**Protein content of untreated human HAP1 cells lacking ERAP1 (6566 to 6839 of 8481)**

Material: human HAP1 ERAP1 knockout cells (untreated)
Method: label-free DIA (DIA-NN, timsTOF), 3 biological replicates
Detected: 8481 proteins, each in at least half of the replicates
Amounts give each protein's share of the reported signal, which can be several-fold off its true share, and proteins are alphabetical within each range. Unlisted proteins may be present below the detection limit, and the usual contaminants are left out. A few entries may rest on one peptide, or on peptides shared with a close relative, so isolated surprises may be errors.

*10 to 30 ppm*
ABRAXAS1
ACSF3
ADCK1
AMER1
ANGEL2
ANKRD11
ANTXR1
AP1AR
APBA1
APPBP2
AR
ARHGEF16
ARHGEF6
ARL8A
ARNT
ARSB
ARVCF
ASAP2
ATP11A
ATXN7L2
B3GLCT
B3GNT2
B4GALNT1
B4GALT7
BCAS3
BNIP3L
BRMS1L
BTRC
C18orf32
C1orf122
C1orf159
C2CD2
C2CD4C
C7orf25
CACHD1
CASKIN2
CCDC186
CCNY
CD99L2
CDS2
CENPL
CEP170B
CEP20
CHKB
CHPF2
CIC
CNK3/IPCEF1
CNPY4
CRYGD
CTSH
CYP2U1
DALRD3
DAPK3
DCUN1D4
DDA1
DENND1B
DENND4B
DMAC2L
DNAAF2
DNAJC14
DPF3
DRAM2
EFNB3
EFR3B
ELAC1
ELFN1
EPHA3
EPHB2
EPM2AIP1
EPOP
ERCC1
EXOC6B
FA2H
FAM234B
FAR2
FBH1
FBXO45
FCHSD2
FER
FKRP
FOLH1
FOXRED2
G2E3
GARRE1
GAS2L3
GATAD1
GEN1
GGCX
GIGYF1
GLRX
GORASP1
GPATCH2
GPR180
GPR89A/GPR89B
GRK3
HLCS
HOMEZ
HPGD
HSP90AA4P
ID3
IFT122
JRKL
KANSL1
KCTD1
KCTD20
KDM8
KHDRBS3
KIAA0930
KLHL18
KMT2B
KMT5C
KPTN
KRIT1
LDB2
LRCH4
LRRC28
LYSMD1
LZTR1
MADD
MAN1A2
MAP2
MAP2K5
MCFD2
MCRIP2
MED13L
MEGF8
METTL25
MOB3B
MPP7
MRPL32
MRPL35
MRPS18C
MSRA
MTERF1
MTHFR
MTMR10
MTRF1L
MUTYH
NAA16
NABP1
NAT1
NAXD
NCOA4
NDUFB7
NDUFV3
NEBL
NEK4
NFATC3
NIPA1
NKAPD1
NR2C1
NRN1
NUDT6
OPTN
PAQR4
PARD6G
PBLD
PBX3
PCBP3
PCSK9
PDE3B
PDP2
PDSS1
PEX7
PHF12
PHF20L1
PICK1
PIF1
PIK3CD
PIP5K1C
PLEKHH3
PMM1
PNPLA2
PPP1R35
PPP1R9A
PPP2R5A
PRDM10
PRDM2
PROSER1
PTPN18
PTPN3
PUSL1
PWWP2B
RASA3
RBM23
RC3H1
REEP1
RFWD3
RGP1
RNF13
RNF170
RNF220
RNF26
RNFT2
RPP25
RSAD1
RTN4R
RWDD2B
SARAF
SCRN2
SCYL3
SELENOM
SERPINF1
SHARPIN
SIK3
SLC20A2
SLC25A40
SLC35B1
SLC35F2
SLC39A8
SLC7A11
SMIM26
SMO
SMYD2
SNX24
SNX7
SSX2IP
ST7
STK11
STK35
SUSD5
SYNM
TAB2
TBX5
TERF1
TEX2
TGOLN2
THTPA
THY1
TICRR
TMEM126B
TMEM128
TMEM131L
TMEM164
TMEM179B
TMEM242
TMEM41A
TMEM63B
TMOD2
TNFRSF10B
TNIK
TNKS
TOX
TPD52L1
TPST1
TRAF6
TRIM4
TRIQK
TROAP
TRPM4
TSC22D4
TTC14
TTC34
TUB
TYRO3
ULK1
USE1
USP18
USP30
USP38
VMA12
WDR19
WDR25
WDR89
WIPF1
ZBTB2
ZC3H10
ZCCHC10
ZDHHC17
ZER1
ZNF184
ZNF268
ZNF589
ZNF670